cysK, Cysteine synthase, Clostridioides difficile

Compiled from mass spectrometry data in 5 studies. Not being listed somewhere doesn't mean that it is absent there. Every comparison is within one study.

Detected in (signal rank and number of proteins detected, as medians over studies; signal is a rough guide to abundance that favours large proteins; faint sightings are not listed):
* cultured cells	no. 160 of 1600 (3 studies, 11 to 700)
* spores	no. 340 of 1100 (1 study)
* cultured cells (Clostridioides difficile with Agathobacter rectalis)	no. 820 of 1700 (1 study)

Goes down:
* spores vs vegetative cells, in spores of Clostridioides difficile 630 vs vegetative cells of Clostridioides difficile 630 grown in culture: 4.1× (n=3)